## Stbd1, Starch-binding domain-containing protein 1 in Mus musculus [Q8C7E7]

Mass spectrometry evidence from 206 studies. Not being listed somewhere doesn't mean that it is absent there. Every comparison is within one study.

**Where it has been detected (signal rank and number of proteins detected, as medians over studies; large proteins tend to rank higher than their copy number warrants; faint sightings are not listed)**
- cardiac outflow tract: rank 410 of 6200 (1 study)
- rectus femoris muscle: rank 450 of 2700 (1 study)
- late 2-cell embryo: rank 750 of 5200 (2 studies, 680 to 810)
- hepatocytes: rank 780 of 5300 (4 studies, 600 to 1100)
- late 1-cell embryo: rank 810 of 5200 (2 studies, 720 to 900)
- MII oocytes: rank 910 of 5200 (3 studies, 840 to 1300)
- tibialis anterior muscle: rank 570 of 2000 (3 studies, 550 to 890)
- skeletal muscle: rank 780 of 3300 (15 studies, middle half 620 to 1000)
- 4-cell embryo: rank 830 of 3600 (2 studies, 730 to 930)
- nucleus pulposus: rank 910 of 4300 (1 study)
- quadriceps muscle: rank 780 of 3100 (3 studies, 650 to 1100)
- primary hepatocytes: rank 1000 of 4900 (2 studies, 950 to 1100)
- 8-cell embryo: rank 900 of 3300 (2 studies, 780 to 1000)
- gastrocnemius muscle: rank 920 of 3400 (5 studies, 790 to 1100)
- liver: rank 1100 of 4800 (90 studies, middle half 890 to 1400)
- muscle: rank 970 of 3500 (2 studies, 700 to 1200)
- 1-cell embryo: rank 900 of 2500 (1 study)
- diaphragm: rank 1400 of 6100 (1 study)
- extensor digitorum longus muscle: rank 1100 of 3400 (2 studies, 750 to 1400)
- lung fibroblasts: rank 1600 of 7100 (1 study)
- pancreatic epithelial cells: rank 1500 of 5400 (1 study)
- oocytes and preimplantation embryos: rank 1100 of 2600 (1 study)
- morula: rank 1400 of 4300 (2 studies, 1300 to 1600)
- flexor digitorum brevis muscle: rank 920 of 1700 (1 study)
- MEF cells: rank 1700 of 5100 (1 study)
- 2-cell embryo: rank 1000 of 1800 (2 studies, 930 to 1100)
- triceps brachii muscle: rank 1100 of 2000 (1 study)
- oocytes: rank 1500 of 3600 (4 studies, 720 to 3600)
- soleus muscle: rank 1800 of 4500 (6 studies, 1000 to 3000)
- metaphase II oocytes: rank 1100 of 1600 (1 study)
- Neuro-2a cells: rank 2300 of 6900 (3 studies, 2200 to 3700)
- aorta: rank 1900 of 4600 (2 studies, 1300 to 2400)
- thoracic aorta: rank 2600 of 7900 (1 study)
- primary myoblasts: rank 1800 of 4100 (1 study)
- LM3 cells: rank 2200 of 5800 (1 study)
- hepatoma cells: rank 2900 of 8600 (1 study)
- full-grown oocytes: rank 1900 of 3800 (2 studies, 1800 to 2100)
- dorsal root ganglion: rank 2800 of 7900 (3 studies, 1500 to 3100)
- lung: rank 2900 of 7900 (7 studies, 1700 to 5300)
- muscle-tendon junction: rank 1900 of 3400 (1 study)
- back skin: rank 2000 of 3600 (1 study)
- heart left ventricle: rank 2500 of 5000 (3 studies, 1800 to 2800)
- heart: rank 2600 of 5400 (6 studies, 830 to 3800)
- spleen: rank 3200 of 8100 (7 studies, 2100 to 3900)
- muscle stem cells: rank 3000 of 6900 (1 study)
- glomerulus: rank 3100 of 7200 (2 studies, 3000 to 3300)
- kidney: rank 3100 of 6800 (5 studies, 2200 to 4000)
- glomeruli: rank 3900 of 9700 (1 study)
- kidney glomerulus: rank 3800 of 8800 (1 study)
- NSC-34 cells: rank 3200 of 6300 (1 study)
- sciatic nerve: rank 3400 of 7000 (3 studies, 2600 to 4500)
- colon: rank 3000 of 4800 (3 studies, 2200 to 6000)
- lung tumor: rank 3200 of 5500 (1 study)
- fibroblasts: rank 3800 of 7900 (1 study)
- right atrium: rank 3200 of 5500 (2 studies, 2900 to 3600)
- ovary: rank 3400 of 5900 (1 study)
- C2C12 cells: rank 3400 of 6100 (2 studies, 3300 to 3600)
- tenocytes: rank 3500 of 6200 (1 study)
- stomach: rank 4000 of 8000 (2 studies, 2700 to 5300)
- right ventricle: rank 3200 of 4900 (2 studies, 2900 to 3400)
- brown adipose tissue: rank 3300 of 5300 (4 studies, 2600 to 5200)
- left atrium: rank 3300 of 5300 (2 studies, 3100 to 3600)
- small cell lung cancer cells: rank 3500 of 5700 (1 study)
- left ventricle: rank 3300 of 5000 (2 studies, 2900 to 3600)
- lung adenocarcinoma cells: rank 3500 of 5500 (1 study)
- mini-oocytes: rank 3700 of 6000 (1 study)
- embryonic fibroblasts: rank 4400 of 7700 (5 studies, 3800 to 6100)
- MIN6 cells: rank 5700 of 8300 (1 study)
- IMG microglial cells: rank 5800 of 8300 (1 study)

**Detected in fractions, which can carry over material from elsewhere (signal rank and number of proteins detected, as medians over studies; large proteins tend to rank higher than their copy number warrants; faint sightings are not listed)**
- skeletal muscle, soluble fraction: rank 500 of 3100 (1 study)
- gastrocnemius muscle, soluble fraction: rank 620 of 4300 (1 study)
- skeletal muscle, cytosol: rank 380 of 1500 (1 study)
- skeletal muscle, insoluble fraction: rank 430 of 1800 (1 study)
- liver, membranes: rank 450 of 1600 (1 study)
- liver, mitochondria: rank 580 of 2600 (2 studies, 460 to 700)
- liver, post-nuclear supernatant: rank 950 of 3800 (1 study)
- liver, cytoplasm: rank 1400 of 6600 (1 study)
- C2C12 cells, nucleus: rank 1400 of 5800 (1 study)
- liver, nuclear extract: rank 1900 of 6500 (1 study)

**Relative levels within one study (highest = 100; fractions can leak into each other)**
- liver 100, kidney 13, brain 9
- late 2-cell embryo 100, 4-cell embryo 89, late 1-cell embryo 87, MII oocytes 70, down to blastocyst 20
- liver 100, brain 20, kidney 19
- skeletal muscle 100, liver 54, stomach 8, spleen 8
- sciatic nerve 100, dorsal root ganglion 94, dorsal spinal cord 29

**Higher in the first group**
- brown adipose tissue of adult mice; germline Ucp1 knockout vs wild type: 2.1-fold (n=8)
- interscapular brown adipose tissue of mice; high-fat diet vs normal chow diet: 1.4-fold (n=4)
- primary CD4+ T cells from mice transduced with a Foxk1 vector vs primary CD4+ T cells from mice transduced with an empty vector; FOXK1 overexpression vs empty vector, both activated with CD3/CD28 for 48 h: 5.2-fold (n=4)
- gastrocnemius muscle of adult male mice; muscle-specific Taz knockout vs wild type, both on high-fat control diet: 2.8-fold (n=5)
- gastrocnemius muscle of adult male mice; muscle-specific Taz knockout vs wild type, both on high-fat diet with fish oil: 2.4-fold (n=4)
- gastrocnemius muscle of adult male mice; COX10 knockout vs wild type: 2.9-fold (n=3)
- ultrapure mitochondria isolated from hearts of 11-week-old mice; Ssbp1 knockout vs control: 4.2-fold (n=5)
- ultrapure mitochondria isolated from hearts of 17-week-old mice; Ssbp1 knockout vs control: 4.7-fold (n=5)
- heart tissue of mice; heterozygous Chchd10 mutant knock-in vs wild type: 2.5-fold (n=4)
- heart of young mice; cardiac-specific Cox10 knockout vs wild type: 1.4-fold (n=5)
- heart tissue of mice; Barth syndrome model vs wild type, both given solvent: quantified only in Barth model (n=3)
- hearts of mice; AAV wild-type Rbm20 vs PBS, in wild-type mice: 1.5-fold (n=4)
- hearts of mice; Rbm20-R636Q homozygous (DCM) vs wild type, both given PBS: 1.4-fold (n=4)
- NP-40 soluble fraction of left ventricles of 14-17 week old mice; Rbm20 R636Q knock-in vs wild type: 1.5-fold (n=6)
- liver of C57BL/6J mice; 4 weeks vs 1 week of age: 1.9-fold (n=10)
- livers of adult female mice after 24 h fasting; hepatocyte Tsc1 knockout with RagA GTP vs wild type: 2.1-fold (n=4)
- cytoplasmic fraction of livers from 3-month-old C57BL/6 mice; hepatocyte-specific Atg7 knockout vs control: 2-fold
- cytoplasmic fraction of livers from 3-month-old C57BL/6 mice; hepatocyte Atg7 knockout with p62 S351A vs control: 2.6-fold
- oocytes isolated from mouse ovaries; postnatal day 10 vs day 5: 2.5-fold (n=6)
- pancreas of mice; cerulein-induced acute pancreatitis vs sham: 3.2-fold (n=6)
- primary myoblasts isolated from mouse gastrocnemius muscle and expanded in culture; ERK inhibitor (24 h) vs DMSO: 5.7-fold (n=3)
- right ventricle of adult mice; chronic hypoxia vs standard chow diet (normoxia): 3.4-fold (n=4)

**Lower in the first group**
- whole aorta of Srf-floxed mice treated with tamoxifen; angiotensin II infusion vs no angiotensin II, in control mice: 1.8-fold (n=6)
- blastocysts from C57BL/6J female x PWK/PhJ male mice, cultured in vitro from 8-cell embryos vs full-grown oocytes of C57BL/6J female mice; blastocyst vs full-grown oocyte: quantified only in Full-grown oocyte (n=2)
- brain of C57BL/6J mice; 4 weeks vs 1 week of age: 1.8-fold (n=9)
- C2C12 mouse myoblast cells; Zbed6 knockout vs wild type: 2.6-fold
- decellularized extracellular matrix of colon from mice; DSS colitis day 80 vs healthy: 2.5-fold (n=5)
- mitochondria isolated from liver of adult C3H/HeJ mice; DEN-induced tumor vs saline-treated liver: 2.5-fold (n=8)
- liver of male C57BL/6 mice; CCl4 vs olive oil control: 1.3-fold (n=3)
- liver of Ldlr-deficient mice; high-fat diet vs regular chow diet, 6 months: 1.7-fold (n=6)
- liver of mice; long-acting glucagon analogue vs vehicle, chow diet: 1.8-fold (n=4)
- liver of adult male C57BL/6J mice; Lrrc58 knockdown vs scramble shRNA: 1.4-fold (n=7)
- quiescent primary lung fibroblasts from mice, grown to confluence in culture; 32 °C vs 37 °C, both in 350 mOsm/l medium: 2.2-fold (n=2)
- oocyte-like cells (mini-oocytes) induced in culture from mouse embryonic stem cells vs fully grown oocytes collected from ovaries of mice; 4F mini-oocytes (day 21) vs in vivo fully grown oocytes: 3.2-fold (n=3)
- oocyte-like cells (mini-oocytes) induced in culture from mouse embryonic stem cells vs fully grown oocytes collected from ovaries of mice; 8F mini-oocytes (day 21) vs in vivo fully grown oocytes: 4.5-fold (n=3)
- mouse oocytes and preimplantation embryos; morula vs 8-cell embryo: 1.6-fold (n=3)
- sciatic nerve of 4-week-old male mice; spared nerve injury vs sham surgery, 14 days after: 1.6-fold (n=6)

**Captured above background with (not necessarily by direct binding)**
- BiCAP GFP-trap pull-downs of FAM134B1-Venus fragment complexes from C2C12 myotubes; doxycycline-induced V2 complementation vs no doxycycline: 3.9-fold (n=4)
- BiCAP GFP-trap pull-downs of FAM134B1-Venus fragment complexes from C2C12 myotubes; FAM134B1/FAM134B2 complex pull-down vs uninduced control: 5.3-fold (n=4)
- streptavidin pull-downs from L3-L5 dorsal root ganglia of adult mice fed biotin water; Advillin-Cre TurboID vs Cre-negative control, both given biotin water: 4.8-fold (n=8)

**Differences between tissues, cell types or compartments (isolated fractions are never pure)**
- extracellular vesicles from mouse 4T1 breast cancer cells; MoVes vs large EVs: 3.7-fold higher (n=3)
- Mus musculus; dorsal spinal cord vs dorsal root ganglia: 3.2-fold lower (n=6)
- Mus musculus ribosomes; kidney vs liver: quantified only in Liver (n=4)
- Mus musculus; kidney vs brain: 1.5-fold higher (n=2)
- Mus musculus nuclear extract; kidney vs liver, ZT4: 8.4-fold lower (n=3)
- Mus musculus nuclear extract; kidney vs liver, ZT7: 11-fold lower (n=3)
- Mus musculus nuclear extract; kidney vs liver, ZT10: 20-fold lower (n=3)
- hepatocytes sorted by CD73 and E-cadherin from mouse liver; lobule layer 8 vs lobule layer 1: 2.3-fold lower (n=5)
- Mus musculus; liver vs brain: 12-fold higher (n=2)
- Mus musculus; liver vs brain: 4.8-fold higher (n=2)
- Mus musculus nuclear extract; lung vs liver, ZT7: 4.1-fold lower (n=3)
- Mus musculus nuclear extract; lung vs liver, ZT10: 7.2-fold lower (n=3)

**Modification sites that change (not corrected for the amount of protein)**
- S137 phosphorylation (Q8C7E7): liver of mice; long-acting glucagon analogue vs vehicle, chow diet: 1.9-fold lower (n=4)
- S137 phosphorylation (Q8C7E7): quiescent primary lung fibroblasts from mice, grown to confluence in culture; 32 °C vs 37 °C, both in 350 mOsm/l medium: 2.2-fold lower (n=2)
- S179 phosphorylation (Q8C7E7): quiescent primary lung fibroblasts from mice, grown to confluence in culture; 32 °C vs 37 °C, both in 350 mOsm/l medium: 1.9-fold lower (n=2)
- S220 phosphorylation (Q8C7E7): ULK1/ULK2 double knockout mouse embryonic fibroblasts; human ULK1 re-expression vs vector control, both starved in HBSS: 21-fold higher (n=5)
- S223 phosphorylation (Q8C7E7): quiescent primary lung fibroblasts from mice, grown to confluence in culture; 32 °C vs 37 °C, both in 350 mOsm/l medium: 1.4-fold lower (n=2)
- S82 phosphorylation (Q8C7E7): ULK1/ULK2 double knockout mouse embryonic fibroblasts; human ULK1 re-expression vs vector control, both starved in HBSS: 16-fold higher (n=5)
- S82 phosphorylation (Q8C7E7): quiescent primary lung fibroblasts from mice, grown to confluence in culture; 32 °C vs 37 °C, both in 350 mOsm/l medium: 1.7-fold lower (n=2)